== HXK2 (Hexokinase-2) in Arabidopsis thaliana ==

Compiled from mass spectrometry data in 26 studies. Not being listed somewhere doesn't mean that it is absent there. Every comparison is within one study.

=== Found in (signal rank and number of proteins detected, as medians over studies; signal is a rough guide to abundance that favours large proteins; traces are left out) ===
  seed [rank 1800 of 7800 (1 study)]
  seedling (Arabidopsis thaliana with Actinacidiphila bryophytorum) [rank 1200 of 2400 (1 study)]
  seedling (Arabidopsis thaliana with Actinacidiphila cocklensis) [rank 1300 of 2400 (1 study)]
  seedling [rank 1900 of 5000 (9 studies, middle half 1600 to 2400)]
  leaf [rank 1400 of 2600 (4 studies, 830 to 2100)]
  root [rank 2800 of 6600 (3 studies, 2700 to 4400)]
  shoot [rank 2800 of 5200 (4 studies, 2400 to 3400)]
  leaf epidermis (Arabidopsis thaliana with Fusarium graminearum) [rank 2500 of 3600 (1 study)]
  mature pollen [rank 2500 of 3700 (1 study)]
  whole plant [rank 3300 of 5600 (4 studies, 1700 to 4300)]
  cell suspension culture [rank 3100 of 4800 (1 study)]

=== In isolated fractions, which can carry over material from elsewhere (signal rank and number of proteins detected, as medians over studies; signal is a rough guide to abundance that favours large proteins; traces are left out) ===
  root, plasma membrane [rank 570 of 4800 (1 study)]

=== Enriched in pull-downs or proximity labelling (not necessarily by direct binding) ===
  MTF BirA mitochondrial pull-down vs wild-type control pull-down, in streptavidin pull-downs of mitochondria from Arabidopsis thaliana root cell cultures: 2.1x (n=3)
  mRACE pull-down of MTF-labelled mitochondria vs wild-type negative control, root cultures, in mRACE affinity purifications from Arabidopsis thaliana root cultures: 2.1x (n=3)
  mRACE pull-down of MTF-labelled mitochondria vs wild-type negative control, seedlings, in mRACE affinity purifications from seedlings of Arabidopsis thaliana: 2.4x (n=4)